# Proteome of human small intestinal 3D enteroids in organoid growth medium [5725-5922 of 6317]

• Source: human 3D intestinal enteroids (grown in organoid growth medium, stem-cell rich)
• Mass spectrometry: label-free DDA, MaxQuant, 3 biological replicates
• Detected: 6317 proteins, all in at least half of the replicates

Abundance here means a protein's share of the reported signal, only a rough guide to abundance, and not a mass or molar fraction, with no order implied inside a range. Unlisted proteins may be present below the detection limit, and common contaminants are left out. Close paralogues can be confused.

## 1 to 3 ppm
(Lyso)-N-acylphosphatidylethanolamine lipase (ABHD4); Acyl-CoA-binding domain-containing protein 4 (ACBD4); Acyl-CoA-binding domain-containing protein 6 (ACBD6); Probable inactive tRNA-specific adenosine deaminase-like protein 3 (ADAT3); Alcohol dehydrogenase 6 (ADH6); Kynurenine formamidase (AFMID); Retinal dehydrogenase 2 (ALDH1A2); Aldehyde dehydrogenase family 3 member B1 (ALDH3B1); UDP-N-acetylglucosamine transferase subunit ALG14 (ALG14); Alpha-protein kinase 3 (ALPK3); Alpha-methylacyl-CoA racemase (AMACR); Ankyrin repeat domain-containing protein 54 (ANKRD54); AP-4 complex subunit beta-1 (AP4B1); AP-5 complex subunit sigma-1 (AP5S1); Rho guanine nucleotide exchange factor 28 (ARHGEF28); Ubiquitin-like protein ATG12 (ATG12); Polyamine-transporting ATPase 13A3 (ATP13A3); Attractin (ATRN); Cell death regulator Aven (AVEN).
B-cell CLL/lymphoma 7 protein family member C (BCL7C); Protein bicaudal D homolog 2 (BICD2); Biogenesis of lysosome-related organelles complex 1 subunit 5 (BLOC1S5); Bridge-like lipid transfer protein family member 1 (BLTP1); Bromodomain-containing protein 1 (BRD1); UPF0461 protein C5orf24 (C5orf24); Calcium/calmodulin-dependent protein kinase kinase 2 (CAMKK2); Caspase recruitment domain-containing protein 11 (CARD11); Caspase-1 (CASP1); Caspase-9 (CASP9); Zinc finger protein castor homolog 1 (CASZ1); Coiled-coil domain-containing protein 28A (CCDC28A); Lymphocyte function-associated antigen 3 (CD58); Mitochondrial tRNA methylthiotransferase CDK5RAP1 (CDK5RAP1); Cyclin-dependent kinase inhibitor 2A (CDKN2A/CDKN2B); Centrosomal protein of 68 kDa (CEP68); Chromogranin-A (CHGA); Choline kinase alpha (CHKA); Chondroitin sulfate glucuronyltransferase (CHPF2).
Cytosolic iron-sulfur assembly component 2A (CIAO2A); Consortin (CNST); Death domain-containing protein CRADD (CRADD); CTD small phosphatase-like protein 2 (CTDSPL2); Cathepsin S (CTSS); Cullin-7 (CUL7); Copper homeostasis protein cutC homolog (CUTC); C-X-C motif chemokine 16 (CXCL16); Cytochrome b5 reductase 4 (CYB5R4); Death domain-associated protein 6 (DAXX); mRNA-decapping enzyme 1B (DCP1B); DCN1-like protein 3 (DCUN1D3); GATOR1 complex protein DEPDC5 (DEPDC5); Putative ATP-dependent RNA helicase DHX57 (DHX57); Dynein axonemal assembly factor 10 (DNAAF10); Deoxyribonuclease-1 (DNASE1); Docking protein 1 (DOK1); Docking protein 4 (DOK4); Protein ECT2 (ECT2).
Elongation factor 1-alpha 2 (EEF1A2); Embigin (EMB); GTPase Era, mitochondrial (ERAL1); Fanconi anemia group D2 protein (FANCD2); Fasciculation and elongation protein zeta-2 (FEZ2); Folliculin (FLCN); Tyrosine-protein kinase FRK (FRK); GA-binding protein subunit beta-1 (GABPB1); Lysophospholipase D GDPD1 (GDPD1); Gem-associated protein 8 (GEMIN8); Glycerol-3-phosphate dehydrogenase [NAD(+)], cytoplasmic (GPD1); Protein Aster-C (GRAMD1C); Genetic suppressor element 1 (GSE1); General transcription factor IIE subunit 1 (GTF2E1); Glucoside xylosyltransferase 1 (GXYLT1); HEAT repeat-containing protein 6 (HEATR6); Probable helicase with zinc finger domain (HELZ); Homocysteine-responsive endoplasmic reticulum-resident ubiquitin-like domain member 1 protein (HERPUD1); 3-hydroxy-3-methylglutaryl-coenzyme A reductase (HMGCR).
Hepatocyte nuclear factor 1-alpha (HNF1A); Heparan sulfate glucosamine 3-O-sulfotransferase 1 (HS3ST1); 11-beta-hydroxysteroid dehydrogenase type 2 (HSD11B2); Heat shock factor protein 1 (HSF1); Hyccin (HYCC1); Probable gluconokinase (IDNK); Interferon gamma receptor 1 (IFNGR1); Interferon-related developmental regulator 2 (IFRD2); Interferon regulatory factor 9 (IRF9); Tyrosine-protein kinase JAK2 (JAK2); Voltage-gated potassium channel subunit beta-2 (KCNAB2); BTB/POZ domain-containing protein KCTD18 (KCTD18); Lysine-specific demethylase 5B (KDM5B); Kinesin-like protein KIF15 (KIF15); Kinesin-like protein KIF22 (KIF22); Kit ligand (KITLG); Serine/threonine-protein kinase LATS1 (LATS1); Lipoyl synthase, mitochondrial (LIAS); DISP complex protein LRCH3 (LRCH3).
Leucine-rich repeats and immunoglobulin-like domains protein 1 (LRIG1); Mitogen-activated protein kinase 8 (MAPK8); N(6)-adenosine-methyltransferase non-catalytic subunit METTL14 (METTL14); Maltase-glucoamylase (MGAM); Mortality factor 4-like protein 2 (MORF4L2); Transcription termination factor 3, mitochondrial (MTERF3); Transcription termination factor 4, mitochondrial (MTERF4); Myotubularin-related protein 11 (MTMR11); Myotubularin-related protein 12 (MTMR12); Nuclear distribution protein nudE homolog 1 (NDE1); Nischarin (NISCH); GATOR1 complex protein NPRL3 (NPRL3); Nuclear exosome regulator NRDE2 (NRDE2); Histone-lysine N-methyltransferase NSD2 (NSD2); Endonuclease III-like protein 1 (NTHL1); OTU domain-containing protein 7B (OTUD7B); Protein PALS2 (PALS2); Protein mono-ADP-ribosyltransferase PARP12 (PARP12); GPI-N-acetylgalactosamine transferase PGAP4 (PGAP4).
Phosphoglucomutase-like protein 5 (PGM5); Phosphatase and actin regulator 4 (PHACTR4); PHD finger protein 23 (PHF23); Phosphatidylinositol 4-kinase type 2-beta (PI4K2B); Membrane-associated phosphatidylinositol transfer protein 3 (PITPNM3); Group XIIA secretory phospholipase A2 (PLA2G12A); Urokinase plasminogen activator surface receptor (PLAUR); Phospholipase B-like 1 (PLBD1); Pleckstrin homology domain-containing family G member 6 (PLEKHG6); Pleckstrin homology domain-containing family J member 1 (PLEKHJ1); Patatin-like phospholipase domain-containing protein 4 (PNPLA4); DNA polymerase alpha catalytic subunit (POLA1); DNA primase small subunit (PRIM1); Trypsin-2 (PRSS2); KH domain-containing RNA-binding protein QKI (QKI); Rab-3A-interacting protein (RAB3IP); Retinoic acid-induced protein 1 (RAI1); Ras-specific guanine nucleotide-releasing factor RalGPS2 (RALGPS2); Rap1 GTPase-activating protein 2 (RAP1GAP2).
Rap guanine nucleotide exchange factor 6 (RAPGEF6); RNA-binding motif protein, X-linked 2 (RBMX2); Proto-oncogene c-Rel (REL); Rho-related BTB domain-containing protein 3 (RHOBTB3); 2-5A-dependent ribonuclease (RNASEL); Inactive tyrosine-protein kinase transmembrane receptor ROR1 (ROR1); Replication termination factor 2 (RTF2); RWD domain-containing protein 4 (RWDD4); Protein S100-A8 (S100A8); Store-operated calcium entry-associated regulatory factor (SARAF); Epidermal retinol dehydrogenase 2 (SDR16C5); Selenoprotein N (SELENON); Semaphorin-4D (SEMA4D); Protein Shroom2 (SHROOM2); Solute carrier family 2, facilitated glucose transporter member 6 (SLC2A6); Solute carrier family 38 member 10 (SLC38A10); Sodium/hydrogen exchanger 6 (SLC9A6); Pre-mRNA-splicing factor SLU7 (SLU7); SWI/SNF-related matrix-associated actin-dependent regulator of chromatin subfamily A containing DEAD/H box 1 (SMARCAD1).
Smoothelin (SMTN); Smad nuclear-interacting protein 1 (SNIP1); Sterol O-acyltransferase 1 (SOAT1); Vinexin (SORBS3); Serine/arginine-rich splicing factor 8 (SRSF8); StAR-related lipid transfer protein 4 (STARD4); Stanniocalcin-2 (STC2); Serine/threonine-protein kinase 38 (STK38); STE20-related kinase adapter protein alpha (STRADA); TGF-beta-activated kinase 1 and MAP3K7-binding protein 2 (TAB2); Transcription initiation factor TFIID subunit 2 (TAF2); TBC1 domain family member 13 (TBC1D13); TBC1 domain family member 20 (TBC1D20); Tyrosyl-DNA phosphodiesterase 2 (TDP2); Transforming growth factor-beta receptor-associated protein 1 (TGFBRAP1); Thiamine-triphosphatase (THTPA); Protein timeless homolog (TIMELESS); Mitochondrial import inner membrane translocase subunit Tim22 (TIMM22); Transducin-like enhancer protein 1 (TLE1/TLE4/TLE2).
Serine/threonine-protein kinase tousled-like 1 (TLK1); Toll-like receptor 3 (TLR3); Transmembrane protein 131 (TMEM131); Transmembrane protein 94 (TMEM94); Tonsoku-like protein (TONSL); TNF receptor-associated factor 4 (TRAF4); TNF receptor-associated factor 5 (TRAF5); E3 ubiquitin-protein ligase TRIM11 (TRIM11); tRNA dimethylallyltransferase (TRIT1); TPA-induced transmembrane protein (TTMP); Tuftelin (TUFT1); UDP-glucuronosyltransferase 2A3 (UGT2A3); UDP-glucuronosyltransferase 2B17 (UGT2B17/UGT2B15); Serine/threonine-protein kinase ULK3 (ULK3); Protein unc-13 homolog B (UNC13B); Ubiquinol-cytochrome c reductase complex assembly factor 4 (UQCC4); Ubiquitin carboxyl-terminal hydrolase 11 (USP11); Ubiquitin carboxyl-terminal hydrolase 22 (USP22); Ubiquitin carboxyl-terminal hydrolase 30 (USP30).
UDP-glucuronic acid decarboxylase 1 (UXS1); WD repeat-containing protein 76 (WDR76); WD repeat-containing protein 89 (WDR89); Protein wntless homolog (WLS); Carbohydrate deacetylase (YDJC); Zinc finger protein 330 (ZNF330); Zinc finger SWIM domain-containing protein 8 (ZSWIM8); Protein zyg-11 homolog B (ZYG11B).